**Adenylyl cyclase beta (PF3D7_0802600), Plasmodium falciparum**

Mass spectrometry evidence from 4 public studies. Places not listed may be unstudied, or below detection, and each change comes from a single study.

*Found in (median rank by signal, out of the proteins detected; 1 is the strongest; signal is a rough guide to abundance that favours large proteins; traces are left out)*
- cultured cells (Plasmodium falciparum with Homo sapiens) [#1300 of 2500 (1 study)]
- cultured cells [#2200 of 3800 (2 studies, 1800 to 2700)]
- gametocytes [#2400 of 4300 (1 study)]

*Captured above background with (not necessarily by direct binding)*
- PhIL1-BirA-GFP with biotin vs wild-type 3D7 with biotin [streptavidin pull-downs from Plasmodium falciparum PfPhIL1-BirA-GFP blood-stage parasites vs streptavidin pull-downs from Plasmodium falciparum 3D7 blood-stage parasites]: 2-fold (n=2)